== Avpi1 (Arginine vasopressin-induced protein 1) in Mus musculus ==

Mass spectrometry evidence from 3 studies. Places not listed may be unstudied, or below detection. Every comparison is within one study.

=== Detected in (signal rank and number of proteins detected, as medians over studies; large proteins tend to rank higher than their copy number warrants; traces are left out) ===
kidney; no. 4600 of 6800 (1 study)

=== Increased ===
mouse MBEC4 brain microvascular endothelial cells | GCN2iB vs DMSO, in low arginine medium | 2.1x (n=3)

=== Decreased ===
mouse embryonic fibroblasts and early iPSC colonies during reprogramming with Yamanaka factors | CYLD-deficient vs wild-type, day 4 of reprogramming | quantified only in WT day 4 (n=3)
mouse MBEC4 brain microvascular endothelial cells | low arginine vs normal arginine medium, both with DMSO | 1.7x (n=3)